**Equus caballus COL5A2 – Collagen type V alpha 2 chain**

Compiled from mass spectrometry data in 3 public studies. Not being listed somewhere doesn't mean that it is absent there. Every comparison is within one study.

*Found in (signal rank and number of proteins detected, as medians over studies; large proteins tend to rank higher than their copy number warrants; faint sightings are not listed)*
myofibroblasts	#640 of 3200 (1 study)
articular cartilage	#660 of 3000 (1 study)
deep digital flexor tendon	#990 of 3900 (1 study)
common digital extensor tendon	#1300 of 3800 (1 study)
superficial digital flexor tendon	#1600 of 4600 (1 study)

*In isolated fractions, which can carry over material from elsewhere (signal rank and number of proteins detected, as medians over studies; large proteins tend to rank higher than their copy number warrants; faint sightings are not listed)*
myofibroblasts, culture medium	#27 of 610 (1 study)
co-culture, culture medium	#50 of 600 (1 study)
endometrial mesenchymal stem cells, culture medium	#49 of 230 (1 study)